== Compounds annotated in lime leaf (Citrus) by LC-MS/MS ==

Lime leaves were extracted with ethanol and analysed by reversed-phase liquid chromatography with tandem mass spectrometry in positive ion mode, within a broad survey of foods. Metabolites were named by matching fragment spectra to reference libraries, which captures only a fraction of what the tissue contains.

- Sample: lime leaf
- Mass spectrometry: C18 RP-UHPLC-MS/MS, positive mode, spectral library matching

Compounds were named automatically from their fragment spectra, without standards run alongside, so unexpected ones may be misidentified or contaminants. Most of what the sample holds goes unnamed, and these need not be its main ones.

- Feruloylputrescine
- N-Methyltyramine
- Oxypeucedanin
- Phenylalanine
- Tryptophan

N-methyltyramine and feruloylputrescine are amines known from Citrus tissues. Oxypeucedanin is a furanocoumarin of the kind that Citrus species, limes especially, accumulate.